Polar metabolites in proliferating human skin fibroblasts from patients with mitochondrial disease (HILIC, negative ion mode)

Fibroblasts from patients with mitochondrial diseases other than succinyl-CoA ligase deficiency were grown in standard serum-containing medium. They served as disease controls in a study of SUCLA2 mutations, which block the TCA cycle step from succinyl-CoA to succinate. Polar metabolites were extracted with cold aqueous methanol and analysed by hydrophilic-interaction LC-MS in negative ion mode.

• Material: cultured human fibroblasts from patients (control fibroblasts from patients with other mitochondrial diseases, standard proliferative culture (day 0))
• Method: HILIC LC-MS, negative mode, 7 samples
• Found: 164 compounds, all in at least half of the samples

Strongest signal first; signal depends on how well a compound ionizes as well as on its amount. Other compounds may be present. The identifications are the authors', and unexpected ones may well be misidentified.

• Lactic acid
• Leucine or Isoleucine
• Glutamic acid
• 3-Methyl-2-oxovaleric acid or 4-Methyl-2-oxovaleric acid
• Tryptophan
• Valine
• Citric acid or Isocitric acid
• Taurine
• Glucose
• Pantothenic acid
• Palmitic acid
• Pyroglutamic acid or 1-Pyrroline-3-hydroxy-5-carboxylic acid
• Lysine
• myo-Inositol
• Uridine
• Threonic acid
• Stearic acid
• Malic acid
• Arginine
• Pyruvic acid
• Aspartic acid
• Succinic acid
• Hexitol
• Fructosylglycine
• UDP-N-acetylglucosamine or UDP-N-acetylgalactosamine
• Xanthine
• 2-Methylglutaconic acid
• Erythrulose
• UDP-glucose or UDP-galactose
• FA 18:1
• Gulonic acid
• Nonanoic acid
• Capric acid
• Myristic acid
• Lauric acid
• 3-Methyl-2-oxobutanoic acid
• 2-Oxoglutaric acid
• Phosphocreatine
• Fructosyllysine
• DHA
• Fumaric acid
• ATP
• Uracil
• Palmitoleic acid
• Hypoxanthine
• Xylonic acid or Lyxonic acid
• Pentitol
• Glucose 6-phosphate or Fructose 6-phosphate
• Thiosulfate
• 2-Hydroxyglutaric acid
• UMP
• KDN
• UDP-glucuronic acid
• FA 18:2
• N-Acetylaspartic acid or 2-Amino-3-oxoadipic acid
• Cystathionine
• Phenylacetic acid or 4-Hydroxyphenylacetaldehyde
• UTP
• Itaconic acid or Mesaconic acid
• Pentadecanoic acid
• Arachidonic acid
• 16-Hydroxypalmitic acid
• Carnosine
• Cysteic acid
• Docosapentaenoic acid
• cis-Aconitic acid
• Glyceric acid
• Phosphoserine
• UDP
• Margaric acid
• 11'-Carboxy-alpha-chromanol
• ADP
• Acetoacetic acid
• N-Acetylglutamic acid
• 2-Aminoadipic acid
• Cytidine
• NADH
• 5-Methoxyindoleacetic acid
• Glycerol 3-phosphate
• beta-Hydroxy-beta-methylbutyric acid
• Azelaic acid
• N-Formiminoglutamic acid
• 4-Hydroperoxy-2-nonenal
• Ribose phosphate
• Dihydroxyacetone phosphate
• FA 20:3
• Inosine
• Dihydroxyoctadecenoic acid
• 2-Hydroxy-4-methylpentanoic acid
• FA 14:1
• 4-Pyridoxic acid
• Methylcitric acid
• 3,6-Dihydroxytetradec-8-enoic acid
• Fucose
• Allantoic acid
• AMP
• 3-Hydroxyanthranilic acid
• Glycochenodeoxycholic acid
• CTP
• Quinolinic acid
• Hypotaurine
• Hexadecanedioic acid
• Adipic acid
• 3-Phosphoglyceric acid or 2-Phosphoglyceric acid
• 4-Hydroxybenzoic acid
• 5-Hydroxyisouric acid
• N-Acetylserylaspartic acid
• (4-Hydroxy-3-methoxyphenyl)acetaldehyde
• S-Lactoylglutathione
• Pyrophosphate
• ADP-mannose or GDP-fucose or ADP-glucose
• Argininosuccinic acid
• Eicosenoic acid
• 2-Acetamido-5-oxopentanoic acid
• 4-Hydroxydodec-6-enoic acid
• Glucosamine 6-phosphate
• Fructose 1,6-bisphosphate
• Phosphoenolpyruvic acid
• Phytanic acid or Arachidic acid
• Kynurenic acid
• 14-Hydroxytetradecanoic acid
• Sedoheptulose 7-phosphate
• Taurolithocholic acid
• 9(10)-EpOME or 12(13)-EpOME
• 12-Hydroxydodecanoic acid
• trans-4,5-Epoxy-2(E)-decenal
• GTP
• 10-Hydroxydecanoic acid
• Dodecanedioic acid
• GDP-mannose
• Pristanic acid
• Glucuronic acid 1-phosphate
• UDP-xylose
• 6-Phosphogluconic acid
• Thymidine
• gamma-Glutamyl-2-aminobutyric acid
• 2-Aminomuconic acid
• ADP-ribose
• 15(S)-HETrE
• Guanosine
• CMP
• 12,13-Epoxy-9-hydroperoxy-10-octadecenoic acid
• GMP
• Galactosylglycerol
• Deoxyuridine
• 6-Hydroxytetradeca-2,4,8-trienoic acid
• dTTP | seen in 5 of 7
• Deoxyribose 5-phosphate or Deoxyribose 1-phosphate
• Fructoselysine 3-phosphate
• Erythrose 4-phosphate
• 2-Oxoadipic acid
• Glycylphenylalanine
• Deoxyinosine
• GDP | seen in 6 of 7
• CDP
• Glycolithocholic acid
• Docosanedioic acid
• N-Carbamoylaspartic acid
• dUDP
• Cholesterol sulfate
• Dihydroorotic acid
• 13'-Carboxy-alpha-tocopherol | seen in 6 of 7
• 2-Keto-3-deoxy-D-glycero-D-galactononic acid 9-phosphate
• N-Acetylneuraminic acid 9-phosphate | seen in 5 of 7

Lactate is the top-ranked compound, as expected for glycolytic cultured cells, followed by leucine/isoleucine and glutamate. Citrate, malate and succinate represent the TCA cycle. Bile acids that appear lower down cannot be made by fibroblasts and most likely come from the serum in the medium.